**RIM4 Meiotic activator RIM4 in Saccharomyces cerevisiae**

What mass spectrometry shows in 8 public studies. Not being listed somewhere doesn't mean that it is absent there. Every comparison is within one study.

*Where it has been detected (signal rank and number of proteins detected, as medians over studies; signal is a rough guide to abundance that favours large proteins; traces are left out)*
  meiotic cells; no. 75 of 2600 (1 study)

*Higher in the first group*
  Saccharomyces cerevisiae chemostat cultures at dilution rate 0.2 per hour; nitrogen limitation (C/N 30) vs carbon limitation: 1.4× (n=2)
  Saccharomyces cerevisiae chemostat cultures at dilution rate 0.2 per hour; nitrogen limitation (C/N 50) vs carbon limitation: 1.6× (n=2)
  diploid SK1 budding yeast cells; 5 h vs 0 h in sporulation medium: 3.9× (n=3)
  diploid SK1 budding yeast cells; 10 h vs 0 h in sporulation medium: 1.9× (n=3)
  diploid SK1 budding yeast cells; ndt80 deletion vs wild type, both at 10 h in sporulation medium: 2.3× (n=3)
  whole cells of Saccharomyces cerevisiae strain BY4741; oleate vs glucose as carbon source: 6.4× (n=4)

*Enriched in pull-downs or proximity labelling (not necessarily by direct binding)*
  anti-FLAG pull-downs from Saccharomyces cerevisiae cells; FLAG-tagged Jlp2 pull-down vs HA-tagged Jlp2 control: quantified only in Jlp2-FLAG (n=4)

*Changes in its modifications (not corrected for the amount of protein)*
  S328 phosphorylation (P38741): Saccharomyces cerevisiae cells grown in synthetic dextrose complete medium; rapamycin for 1 h vs untreated, in npr1 deletion cells: 2.5× higher (n=3)
  S525 phosphorylation (P38741): Saccharomyces cerevisiae cells grown in synthetic dextrose complete medium; rim15 deletion vs wild type, both treated with rapamycin for 1 h: 2.3× lower (n=3)
  S525 phosphorylation (P38741): Saccharomyces cerevisiae cells grown in synthetic dextrose complete medium; rapamycin for 1 h vs untreated, in npr1 deletion cells: 2.6× higher (n=3)
  S525 phosphorylation (P38741): Saccharomyces cerevisiae BY4741 cells; starvation vs exponential growth: 3.5× higher (n=2)
  S532 phosphorylation (P38741): Saccharomyces cerevisiae wild-type cells grown in synthetic dextrose complete medium; nitrogen starvation vs exponential growth, wild type: 1.8× lower (n=6)
  S544 phosphorylation (P38741): Saccharomyces cerevisiae wild-type cells grown in synthetic dextrose complete medium; nitrogen starvation vs exponential growth, wild type: 1.9× lower (n=6)